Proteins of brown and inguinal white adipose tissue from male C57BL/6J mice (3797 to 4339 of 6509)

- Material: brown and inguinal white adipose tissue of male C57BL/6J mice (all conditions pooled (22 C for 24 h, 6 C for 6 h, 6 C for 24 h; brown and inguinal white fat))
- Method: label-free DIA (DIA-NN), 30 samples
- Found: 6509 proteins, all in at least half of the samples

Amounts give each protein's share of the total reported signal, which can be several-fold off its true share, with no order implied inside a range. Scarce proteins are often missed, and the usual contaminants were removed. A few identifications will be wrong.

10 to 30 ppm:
symbol	protein name
1810009A15Rik	LBH domain-containing 1
Aaas	Aladin
Aamp	Angio-associated migratory protein
Abca1	Phospholipid-transporting ATPase ABCA1
Abca9	ATP-binding cassette sub-family A member 9
Abcb1a	ATP-dependent translocase ABCB1
Abcf3	ATP-binding cassette sub-family F member 3
Abi3	ABI gene family member 3
Ablim3	Actin-binding LIM protein 3
Acsm5	Acyl-coenzyme A synthetase ACSM5, mitochondrial
Adam17	Disintegrin and metalloproteinase domain-containing protein 17
Adap1	ArfGAP with dual PH domains 1
Adcy5	Adenylate cyclase type 5
Adgre5	Adhesion G protein-coupled receptor E5
Adgrf5	Adhesion G protein-coupled receptor F5
Adrm1	Proteasomal ubiquitin receptor ADRM1
Agfg2	Arf-GAP domain and FG repeat-containing protein 2
Agmo	Alkylglycerol monooxygenase
Ago1	Protein argonaute-1
Ago3	Protein argonaute-3
Agpat5	1-acyl-sn-glycerol-3-phosphate acyltransferase epsilon
Agps	Alkyldihydroxyacetonephosphate synthase, peroxisomal
Akap10	A-kinase anchor protein 10, mitochondrial
Akr1c13	Aldo-keto reductase family 1 member C13
Akr1c14	3-alpha-hydroxysteroid dehydrogenase type 1
Akr1c18	Aldo-keto reductase family 1 member C18
Alcam	CD166 antigen
Aldh1l2	Mitochondrial 10-formyltetrahydrofolate dehydrogenase
Alg12	Dol-P-Man:Man(7)GlcNAc(2)-PP-Dol alpha-1,6-mannosyltransferase
Alg9	Alpha-1,2-mannosyltransferase ALG9
Alpl	Alkaline phosphatase, tissue-nonspecific isozyme
Amph	Amphiphysin
Anapc2	Anaphase-promoting complex subunit 2
Ankrd40	Ankyrin repeat domain-containing protein 40
Antxr2	Anthrax toxin receptor 2
Ap4m1	AP-4 complex subunit mu-1
Apol6	Apolipoprotein L 6
Arfgef1	Brefeldin A-inhibited guanine nucleotide-exchange protein 1
Arhgap26	Rho GTPase-activating protein 26
Arhgap31	Rho GTPase-activating protein 31
Arhgap35	Rho GTPase-activating protein 35
Arhgef11	Rho guanine nucleotide exchange factor (GEF) 11
Arhgef6	Rho guanine nucleotide exchange factor 6
Arid1b	AT-rich interactive domain-containing protein 1B
Arl4a	ADP-ribosylation factor-like protein 4A
Arl5a	ADP-ribosylation factor-like protein 5A
Asah2	Neutral ceramidase
Asap1	Arf-GAP with SH3 domain, ANK repeat and PH domain-containing protein 1
Aspscr1	Tether containing UBX domain for GLUT4
Atg5	Autophagy protein 5
Atp2a3	Sarcoplasmic/endoplasmic reticulum calcium ATPase 3
Atp6v0a2	V-type proton ATPase 116 kDa subunit a 2
Atp8a1	Phospholipid-transporting ATPase IA
B3galt2	Beta-1,3-galactosyltransferase 2
Bax	Apoptosis regulator BAX
Bcas2	Pre-mRNA-splicing factor SPF27
Bcl2l1	Bcl-2-like protein 1
Bet1l	BET1-like protein
Bid	BH3-interacting domain death agonist
Bltp2	Bridge-like lipid transfer protein family member 2
Brd2	Bromodomain-containing protein 2
Brd4	Bromodomain-containing protein 4
Bri3bp	BRI3-binding protein
Btf3	Transcription factor BTF3
C2	Complement C2
Ca8	Carbonic anhydrase-related protein
Cacna2d1	Voltage-dependent calcium channel subunit alpha-2/delta-1
Camk2g	Calcium/calmodulin-dependent protein kinase type II subunit gamma
Carnmt1	Carnosine N-methyltransferase
Casp1	Caspase-1
Casq1	Calsequestrin-1
Cbl	E3 ubiquitin-protein ligase CBL
Ccdc6	Coiled-coil domain-containing protein 6
Ccdc9	Coiled-coil domain-containing protein 9
Ccdc91	Coiled-coil domain-containing protein 91
Ccny	Cyclin-Y
Ccz1	Vacuolar fusion protein CCZ1 homolog
Cd248	Endosialin
Cd274	Programmed cell death 1 ligand 1
Cd82	CD82 antigen
Cdc73	Parafibromin
Cdh2	Cadherin-2
Cdk4	Cyclin-dependent kinase 4
Cdk7	Cyclin-dependent kinase 7
Cdkal1	Threonylcarbamoyladenosine tRNA methylthiotransferase
Cdkn2aip	CDKN2A-interacting protein
Cebpzos	Protein CEBPZOS
Cep170	Centrosomal protein of 170 kDa
Ces1b	Carboxylic ester hydrolase
Cfap20	Cilia- and flagella-associated protein 20
Cfdp1	Craniofacial development protein 1
Chd1	Chromodomain-helicase-DNA-binding protein 1
Chmp1a	Charged multivesicular body protein 1a
Chmp6	Charged multivesicular body protein 6
Clec3b	Tetranectin
Clptm1l	Lipid scramblase CLPTM1L
Cmklr1	Chemerin-like receptor 1
Cnot2	CCR4-NOT transcription complex subunit 2
Cobll1	Cordon-bleu protein-like 1
Cog5	Conserved oligomeric Golgi complex subunit 5
Cog6	Conserved oligomeric Golgi complex subunit 6
Col12a1	Collagen alpha-1(XII) chain
Col17a1	Collagen alpha-1(XVII) chain
Col28a1	Collagen alpha-1(XXVIII) chain
Commd4	COMM domain-containing protein 4
Commd5	COMM domain-containing protein 5
Commd8	COMM domain-containing protein 8
Commd9	COMM domain-containing protein 9
Coq8b	Atypical kinase COQ8B, mitochondrial
Coro2b	Coronin-2B
Cox10	Protoheme IX farnesyltransferase, mitochondrial
Cpd	Carboxypeptidase D
Cpeb2	Cytoplasmic polyadenylation element-binding protein 2
Cpox	Oxygen-dependent coproporphyrinogen-III oxidase, mitochondrial
Cpsf2	Cleavage and polyadenylation specificity factor subunit 2
Cpsf3	Cleavage and polyadenylation specificity factor subunit 3
Creb1	Cyclic AMP-responsive element-binding protein 1
Creg1	Protein CREG1
Crocc	Rootletin
Crtap	Cartilage-associated protein
Csnk1d	Casein kinase I isoform delta
Ctbp2	C-terminal-binding protein 2
Ctr9	RNA polymerase-associated protein CTR9 homolog
Ctss	Cathepsin S
Cul4a	Cullin-4A
Cux1	Protein CASP
Cwf19l1	CWF19-like protein 1
Cyba	Cytochrome b-245 light chain
Cybb	NADPH oxidase 2
Dab2ip	Disabled homolog 2-interacting protein
Dcp1a	mRNA-decapping enzyme 1A
Dcun1d3	DCN1-like protein 3
Ddc	Aromatic-L-amino-acid decarboxylase
Ddx23	RNA helicase
Dgat2	Diacylglycerol O-acyltransferase 2
Dhx29	ATP-dependent RNA helicase DHX29
Dhx36	ATP-dependent DNA/RNA helicase DHX36
Dip2a	Disco-interacting protein 2 homolog A
Dipk1a	Divergent protein kinase domain 1A
Dnaaf10	Dynein axonemal assembly factor 10
Dnaaf9	Dynein axonemal assembly factor 9
Dock6	Dedicator of cytokinesis protein 6
Dohh	Deoxyhypusine hydroxylase
Dpp9	Dipeptidyl peptidase 9
Dr1	Protein Dr1
Ebf3	Transcription factor COE3
Eef1e1	Eukaryotic translation elongation factor 1 epsilon-1
Eefsec	Selenocysteine-specific elongation factor
Eif4e2	Eukaryotic translation initiation factor 4E type 2
Elmo2	Engulfment and cell motility protein 2
Elmod2	ELMO domain-containing protein 2
Elp2	Elongator complex protein 2
Emc10	ER membrane protein complex subunit 10
Emilin1	EMILIN-1
Emilin2	EMILIN-2
Erlec1	Endoplasmic reticulum lectin 1
Etfbkmt	Electron transfer flavoprotein beta subunit lysine methyltransferase
Exoc1	Exocyst complex component 1
Exosc5	Exosome complex component RRP46
Exosc8	Exosome complex component RRP43
Ezr	Ezrin
F13b	Coagulation factor XIII B chain
Fam120c	Constitutive coactivator of PPAR-gamma-like protein 2
Fam13a	Protein FAM13A
Fam20b	Glycosaminoglycan xylosylkinase
Fam241a	Uncharacterized protein FAM241A
Fam50a	Protein FAM50A
Fam91a1	Protein FAM91A1
Fanca	Fanconi anemia group A protein homolog
Fap	Prolyl endopeptidase FAP
Far1	Fatty acyl-CoA reductase 1
Fastkd2	FAST kinase domain-containing protein 2, mitochondrial
Fcgr1	High affinity immunoglobulin gamma Fc receptor I
Fgf1	Fibroblast growth factor 1
Fgfr1op2	FGFR1 oncogene partner 2 homolog
Fggy	FGGY carbohydrate kinase domain-containing protein
Fip1l1	Pre-mRNA 3'-end-processing factor FIP1
Fnbp1l	Formin-binding protein 1-like
Foxred1	FAD-dependent oxidoreductase domain-containing protein 1
Frmd8	FERM domain-containing protein 8
Fxr2	RNA-binding protein FXR2
Galt	Galactose-1-phosphate uridylyltransferase
Gatad2b	Transcriptional repressor p66-beta
Gatc	Glutamyl-tRNA(Gln) amidotransferase subunit C, mitochondrial
Gbp9	cDNA sequence BC057170
Gcat	2-amino-3-ketobutyrate coenzyme A ligase, mitochondrial
Gcc2	GRIP and coiled-coil domain-containing protein 2
Gfod1	Glucose-fructose oxidoreductase domain-containing protein 1
Gfpt2	Glutamine--fructose-6-phosphate aminotransferase [isomerizing] 2
Ggh	Gamma-glutamyl hydrolase
Gigyf2	GRB10-interacting GYF protein 2
Gla	Alpha-galactosidase A
Gm12250	Interferon-gamma-inducible GTPase 10
Gmfg	Glia maturation factor gamma
Gng5	Guanine nucleotide-binding protein G(I)/G(S)/G(O) subunit gamma-5
Golga2	Golgin subfamily A member 2
Golga4	Golgin subfamily A member 4
Golph3l	Golgi phosphoprotein 3-like
Gopc	Golgi-associated PDZ and coiled-coil motif-containing protein
Gorasp1	Golgi reassembly-stacking protein 1
Gripap1	GRIP1-associated protein 1
Grk2	Beta-adrenergic receptor kinase 1
Gtf3c1	General transcription factor 3C polypeptide 1
Gtpbp4	GTP-binding protein 4
Gucy1b1	Guanylate cyclase soluble subunit beta-1
Gypc	Glycophorin-C
Hck	Tyrosine-protein kinase HCK
Hdac6	Protein deacetylase HDAC6
Herc1	HECT and RLD domain containing E3 ubiquitin protein ligase family member 1
Hexim1	Protein HEXIM1
Hfe	Hereditary hemochromatosis protein homolog
Hmga1	High mobility group protein HMG-I/HMG-Y
Hmgcs2	Hydroxymethylglutaryl-CoA synthase, mitochondrial
Hspa13	Heat shock 70 kDa protein 13
Hycc2	Hyccin 2
Ifit1	Antiviral innate immune response effector IFIT1
Ifit3	Interferon-induced protein with tetratricopeptide repeats 3
Ift22	Intraflagellar transport protein 22 homolog
Ift25	Intraflagellar transport protein 25 homolog
Ighv6-3	Immunoglobulin heavy variable 6-3
Ighv7-1	Immunoglobulin heavy variable 7-1
Igkv1-135	Immunoglobulin kappa variable 1-135
Igkv12-44	Immunoglobulin kappa variable 12-44
Igkv6-32	Immunoglobulin kappa variable 6-32
Ik	Protein Red
Ikbip	Inhibitor of nuclear factor kappa-B kinase-interacting protein
Il1r2	Interleukin-1 receptor type 2
Ilkap	Integrin-linked kinase-associated serine/threonine phosphatase 2C
Inf2	Inverted formin-2
Inpp5f	Phosphatidylinositide phosphatase SAC2
Ints3	Integrator complex subunit 3
Ints7	Integrator complex subunit 7
Irak4	Interleukin-1 receptor-associated kinase 4
Irf2bp2	Interferon regulatory factor 2-binding protein 2
Itfg1	T-cell immunomodulatory protein
Itga3	Integrin alpha-3
Itga5	Integrin alpha-5
Itgal	Integrin alpha-L
Itgav	Integrin alpha-V
Itpk1	Inositol-tetrakisphosphate 1-kinase
Iws1	Protein IWS1 homolog
Jam2	Junctional adhesion molecule B
Kif13a	Kinesin-like protein KIF13A
Kif3b	Kinesin-like protein KIF3B
Ktn1	Kinectin
Larp7	La-related protein 7
Lgals8	Galectin-8
Limd1	LIM domain-containing protein 1
Lipt2	Octanoyl-[acyl-carrier-protein]:protein N-octanoyltransferase LIPT2, mitochondrial
Lnpk	Endoplasmic reticulum junction formation protein lunapark
Lrrc8a	Volume-regulated anion channel subunit LRRC8A
Lrsam1	E3 ubiquitin-protein ligase LRSAM1
Lsm1	U6 snRNA-associated Sm-like protein LSm1
Luc7l	Putative RNA-binding protein Luc7-like 1
Lyrm7	Complex III assembly factor LYRM7
Mad1l1	Mitotic spindle assembly checkpoint protein MAD1
Mad2l1	Mitotic spindle assembly checkpoint protein MAD2A
Man2a2	Alpha-mannosidase 2x
Map1a	Microtubule-associated protein 1A
Map3k20	Mitogen-activated protein kinase kinase kinase 20
Map4k4	Mitogen-activated protein kinase kinase kinase kinase 4
Mark3	MAP/microtubule affinity-regulating kinase 3
Marveld1	MARVEL domain-containing protein 1
Mbd2	Methyl-CpG-binding domain protein 2
Mbl2	Mannose-binding protein C
Mblac1	Metallo-beta-lactamase domain-containing protein 1
Me2	NAD-dependent malic enzyme, mitochondrial
Mfsd10	Major facilitator superfamily domain-containing protein 10
Mfsd3	Major facilitator superfamily domain-containing protein 3
Mgam	Maltase-glucoamylase
Mgmt	Methylated-DNA--protein-cysteine methyltransferase
Mical3	[F-actin]-monooxygenase MICAL3
Mif4gd	MIF4G domain-containing protein
Mindy2	Ubiquitin carboxyl-terminal hydrolase MINDY-2
Mink1	Misshapen-like kinase 1
Mios	GATOR2 complex protein MIOS
Mkrn2	E3 ubiquitin-protein ligase makorin-2
Mndal	Myeloid cell nuclear differentiation antigen-like protein
Mocs2	Molybdopterin synthase catalytic subunit
Mospd2	Motile sperm domain-containing protein 2
Mpp2	MAGUK p55 subfamily member 2
Mrc2	C-type mannose receptor 2
Mrm2	rRNA methyltransferase 2, mitochondrial
Mrpl20	Large ribosomal subunit protein bL20m
Mrpl35	Large ribosomal subunit protein bL35m
Mrpl50	Large ribosomal subunit protein mL50
Mrps18b	Small ribosomal subunit protein mS40
Msi2	RNA-binding protein Musashi homolog 2
Mtatp6	ATP synthase F(0) complex subunit a
Mthfr	Methylenetetrahydrofolate reductase (NADPH)
Mtif3	Translation initiation factor IF-3, mitochondrial
Mtmr1	Phosphatidylinositol-3-phosphate phosphatase MTMR1
Mtmr6	Phosphatidylinositol-3,5-bisphosphate 3-phosphatase MTMR6
Mto1	5-taurinomethyluridine-[tRNA] synthase subunit MTO1, mitochondrial
Mtr	Methionine synthase
Mtrf1l	Peptide chain release factor 1-like, mitochondrial
Mtss1	Protein MTSS 1
Mybpc1	Myosin binding protein C, slow-type
Mycbp	c-Myc-binding protein
Myl2	Myosin regulatory light chain 2, ventricular/cardiac muscle isoform
N4bp2l2	NEDD4-binding protein 2-like 2
Naaa	N-acylethanolamine-hydrolyzing acid amidase
Napepld	N-acyl-phosphatidylethanolamine-hydrolyzing phospholipase D
Nat10	RNA cytidine acetyltransferase
Ncam1	Neural cell adhesion molecule 1
Nceh1	Neutral cholesterol ester hydrolase 1
Nck2	Cytoplasmic protein NCK2
Ndufaf6	NADH dehydrogenase (ubiquinone) complex I, assembly factor 6
Nectin2	Nectin-2
Nenf	Neudesin
Nf1	Neurofibromin
Nfkbib	NF-kappa-B inhibitor beta
Nhlrc3	NHL repeat-containing protein 3
Nop10	H/ACA ribonucleoprotein complex subunit 3
Npr3	Atrial natriuretic peptide receptor 3
Nr2c2	Nuclear receptor subfamily 2 group C member 2
Nt5e	5'-nucleotidase
Nub1	NEDD8 ultimate buster 1
Nudcd3	NudC domain-containing protein 3
Nudt6	Nucleoside diphosphate-linked moiety X motif 6
Nup107	Nuclear pore complex protein Nup107
Nup133	Nuclear pore complex protein Nup133
Nup153	Nuclear pore complex protein Nup153
Nup54	Nuclear pore complex protein Nup54
Ogfr	Opioid growth factor receptor
Optn	Optineurin
Otud4	OTU domain-containing protein 4
Otud6b	Deubiquitinase OTUD6B
Oxr1	Oxidation resistance protein 1
P2rx4	P2X purinoceptor 4
P3h1	Prolyl 3-hydroxylase 1
Pabpn1	Polyadenylate-binding protein 2
Pacs2	Phosphofurin acidic cluster sorting protein 2
Pank3	Pantothenate kinase 3
Papln	Papilin
Parp10	Protein mono-ADP-ribosyltransferase PARP10
Pars2	Probable proline--tRNA ligase, mitochondrial
Pdcd4	Programmed cell death protein 4
Pde8a	High affinity cAMP-specific and IBMX-insensitive 3',5'-cyclic phosphodiesterase 8A
Pdk3	[Pyruvate dehydrogenase (acetyl-transferring)] kinase isozyme 3, mitochondrial
Pdlim3	PDZ and LIM domain protein 3
Pdlim4	PDZ and LIM domain protein 4
Pex1	Peroxisomal ATPase PEX1
Pgghg	Protein-glucosylgalactosylhydroxylysine glucosidase
Pgm2l1	Glucose 1,6-bisphosphate synthase
Phka1	Phosphorylase b kinase regulatory subunit alpha, skeletal muscle isoform
Pigo	GPI ethanolamine phosphate transferase 3, catalytic subunit
Pik3c3	Phosphatidylinositol 3-kinase catalytic subunit type 3
Pik3r4	Phosphoinositide 3-kinase regulatory subunit 4
Pitpnc1	Cytoplasmic phosphatidylinositol transfer protein 1
Pla2g4a	Cytosolic phospholipase A2
Plcb1	1-phosphatidylinositol 4,5-bisphosphate phosphodiesterase beta-1
Plcg1	1-phosphatidylinositol 4,5-bisphosphate phosphodiesterase gamma-1
Plekho2	Pleckstrin homology domain-containing family O member 2
Plxdc2	Plexin domain-containing protein 2
Pml	Protein PML
Pnn	Pinin
Pnp2	Purine nucleoside phosphorylase
Poldip3	Polymerase delta-interacting protein 3
Polr2e	DNA-directed RNA polymerases I, II, and III subunit RPABC1
Polr2h	DNA-directed RNA polymerases I, II, and III subunit RPABC3
Ppat	Amidophosphoribosyltransferase
Ppig	Peptidyl-prolyl cis-trans isomerase G
Ppih	Peptidyl-prolyl cis-trans isomerase H
Ppip5k1	Inositol hexakisphosphate and diphosphoinositol-pentakisphosphate kinase 1
Ppl	Periplakin
Ppp1r18	Phostensin
Ppp1r3d	Protein phosphatase 1 regulatory subunit
Ppp2r2d	Serine/threonine-protein phosphatase 2A 55 kDa regulatory subunit B delta isoform
Ppp4r1	Serine/threonine-protein phosphatase 4 regulatory subunit 1
Ppp4r2	Serine/threonine-protein phosphatase 4 regulatory subunit 2
Prepl	Prolyl endopeptidase-like
Prkag2	5'-AMP-activated protein kinase subunit gamma-2
Prkcd	Protein kinase C delta type
Prkd2	Serine/threonine-protein kinase D2
Prpf38b	Pre-mRNA-splicing factor 38B
Prrc2a	Protein PRRC2A
Psen2	Presenilin-2
Psme3ip1	PSME3-interacting protein
Psmg2	Proteasome assembly chaperone 2
Ptar1	Protein prenyltransferase alpha subunit repeat containing 1
Ptbp3	Polypyrimidine tract-binding protein 3
Ptgfrn	Prostaglandin F2 receptor negative regulator
Ptgis	Prostacyclin synthase
Ptgr1	Prostaglandin reductase 1
Ptpn9	Tyrosine-protein phosphatase non-receptor type 9
Ptprd	Receptor-type tyrosine-protein phosphatase delta
Ptprq	Phosphatidylinositol phosphatase PTPRQ
Pum2	Pumilio homolog 2
Pus1	Pseudouridylate synthase 1 homolog
Pycard	Apoptosis-associated speck-like protein containing a CARD
Rab23	Ras-related protein Rab-23
Ralgapa2	Ral GTPase-activating protein subunit alpha-2
Ranbp9	Ran-binding protein 9
Rassf2	Ras association domain-containing protein 2
Rbm15	RNA-binding protein 15
Rbm42	RNA-binding protein 42
Rbsn	Rabenosyn-5
Rcor1	REST corepressor 1
Rcsd1	CapZ-interacting protein
Rela	Transcription factor p65
Reps1	RalBP1-associated Eps domain-containing protein 1
Rft1	Man(5)GlcNAc(2)-PP-dolichol translocation protein RFT1
Rftn1	Raftlin
Rgl2	Ral guanine nucleotide dissociation stimulator-like 2
Rgs7	Regulator of G-protein signaling 7
Ripor1	Rho family-interacting cell polarization regulator 1
Rnaset2a/Rnaset2b	Ribonuclease T2-A
Rnf123	E3 ubiquitin-protein ligase RNF123
Rpa2	Replication protein A 32 kDa subunit
Rpl22l1	Ribosomal protein eL22-like 1
Rpl7l1	Large ribosomal subunit protein uL30-like 1
Rptor	Regulatory-associated protein of mTOR
Rrm1	Ribonucleoside-diphosphate reductase large subunit
Rtf1	RNA polymerase-associated protein RTF1 homolog
Rufy1	RUN and FYVE domain-containing protein 1
Rufy3	Protein RUFY3
Sbf1	Myotubularin-related protein 5
Scaf1	Splicing factor, arginine/serine-rich 19
Scaf8	SR-related and CTD-associated factor 8
scFv	ScFv 6H8 protein
Scyl1	N-terminal kinase-like protein
Sdhaf1	Succinate dehydrogenase assembly factor 1, mitochondrial
Sec14l1	SEC14-like protein 1
Sel1l	Protein sel-1 homolog 1
Selenop	Selenoprotein P
Sema4b	Semaphorin-4B
Semg1	Seminal vesicle secretory protein 2
Septin6	Septin-6
Sf1	Splicing factor 1
Sf3b4	Splicing factor 3B subunit 4
Sf3b5	Splicing factor 3B subunit 5
Sfxn2	Sideroflexin-2
Sh2b2	SH2B adapter protein 2
Sin3a	Paired amphipathic helix protein Sin3a
Sipa1	Signal-induced proliferation-associated protein 1
Slc16a10	Monocarboxylate transporter 10
Slc25a15	Mitochondrial ornithine transporter 1
Slc25a26	Mitochondrial S-adenosylmethionine carrier protein
Slc25a40	Mitochondrial glutathione transporter SLC25A40
Slc27a4	Long-chain fatty acid transport protein 4
Slc30a7	Zinc transporter 7
Slc66a3	Solute carrier family 66 member 3
Slit3	Slit homolog 3 protein
Smad4	Mothers against decapentaplegic homolog 4
Smad5	Mothers against decapentaplegic homolog 5
Smarca4	SWI/SNF-related matrix-associated actin-dependent regulator of chromatin subfamily A member 4
Smcr8	Guanine nucleotide exchange protein SMCR8
Smdt1	Essential MCU regulator, mitochondrial
Smpdl3a	Cyclic GMP-AMP phosphodiesterase SMPDL3A
Snap47	Synaptosomal-associated protein 47
Snrpb2	U2 small nuclear ribonucleoprotein B''
Snx4	Sorting nexin-4
Spag7	Sperm-associated antigen 7
Srgap2	SLIT-ROBO Rho GTPase-activating protein 2
Srpx2	Sushi repeat-containing protein SRPX2
Ssu72	RNA polymerase II subunit A C-terminal domain phosphatase SSU72
Stambp	STAM-binding protein
Stat2	Signal transducer and activator of transcription 2
Stk10	Serine/threonine-protein kinase 10
Stxbp2	Syntaxin-binding protein 2
Stxbp6	Syntaxin-binding protein 6
Sugct	Succinyl-CoA:glutarate CoA-transferase
Sult1e1	Sulfotransferase 1E1
Sumf2	Inactive C-alpha-formylglycine-generating enzyme 2
Susd2	Sushi domain-containing protein 2
Svep1	Sushi, von Willebrand factor type A, EGF and pentraxin domain-containing protein 1
Svil	Supervillin
Svs4	Seminal vesicle secretory protein 4
Sympk	Symplekin
Syne3	Nesprin-3
Synm	Synemin
Taok3	Serine/threonine-protein kinase TAO3
Tasor	Protein TASOR
Tatdn1	Deoxyribonuclease TATDN1
Tax1bp1	Tax1-binding protein 1 homolog
Tbc1d20	TBC1 domain family member 20
Tbcc	Tubulin-specific chaperone C
Tbce	Tubulin-specific chaperone E
Tbcel	Tubulin-specific chaperone cofactor E-like protein
Tbck	TBC domain-containing protein kinase-like protein
Tbl1x	F-box-like/WD repeat-containing protein TBL1X
Tcaf2	TRPM8 channel-associated factor 2
Tcf25	Ribosome quality control complex subunit TCF25
Tenm4	Teneurin-4
Tep1	Telomerase protein component 1
Thg1l	Probable tRNA(His) guanylyltransferase
Thoc5	THO complex subunit 5 homolog
Thoc6	THO complex subunit 6 homolog
Thtpa	Thiamine-triphosphatase
Thumpd1	THUMP domain-containing protein 1
Tigar	Fructose-2,6-bisphosphatase TIGAR
Timm10	Mitochondrial import inner membrane translocase subunit Tim10
Timp3	Metalloproteinase inhibitor 3
Tmbim6	Bax inhibitor 1
Tmem168	Transmembrane protein 168
Tmem242	Transmembrane protein 242
Tmem254	Transmembrane protein 254
Tmem259	Membralin
Tmem45b	Transmembrane protein 45B
Tmod1	Tropomodulin-1
Tmprss11b	Transmembrane protease serine 11B-like protein
Tmsb4x	Thymosin beta-4
Tnfaip8	Tumor necrosis factor alpha-induced protein 8
Top3b	DNA topoisomerase 3-beta-1
Tor2a	Torsin-2A
Tor3a	Torsin-3A
Tpd52	Tumor protein D52
Tpsb2	Tryptase beta-2
Triobp	TRIO and F-actin-binding protein
Trmt112	Multifunctional methyltransferase subunit TRM112-like protein
Trmt5	tRNA (guanine(37)-N(1))-methyltransferase
Trrap	Transformation/transcription domain-associated protein
Ttc19	Tetratricopeptide repeat protein 19, mitochondrial
Ttc9c	Tetratricopeptide repeat protein 9C
Tubgcp2	Gamma-tubulin complex component 2
Tyw5	tRNA wybutosine-synthesizing protein 5
Ubl4a	Ubiquitin-like protein 4A
Unc45a	Protein unc-45 homolog A
Uqcc6	Ubiquinol-cytochrome c reductase complex assembly factor 6
Urgcp	Up-regulator of cell proliferation
Usp40	Ubiquitin carboxyl-terminal hydrolase 40
Usp8	Ubiquitin carboxyl-terminal hydrolase 8
Uxt	Protein UXT
Vav1	Proto-oncogene vav
Vps41	Vacuolar protein sorting-associated protein 41 homolog
Vps52	Vacuolar protein sorting-associated protein 52 homolog
Vsir	V-type immunoglobulin domain-containing suppressor of T-cell activation
Wdr18	WD repeat-containing protein 18
Wdr33	pre-mRNA 3' end processing protein WDR33
Wdr44	WD repeat-containing protein 44
Wdr45	WD repeat domain phosphoinositide-interacting protein 4
Wls	Protein wntless homolog
Wwox	WW domain-containing oxidoreductase
Xpot	Exportin-T
Yap1	Transcriptional coactivator YAP1
Ylpm1	YLP motif-containing protein 1
Zc2hc1a	Zinc finger C2HC domain-containing protein 1A
Zc3h15	Zinc finger CCCH domain-containing protein 15
Zdhhc5	Palmitoyltransferase ZDHHC5
Zhx3	Zinc fingers and homeoboxes protein 3
Znf326	DBIRD complex subunit ZNF326
Znf593	Zinc finger protein 593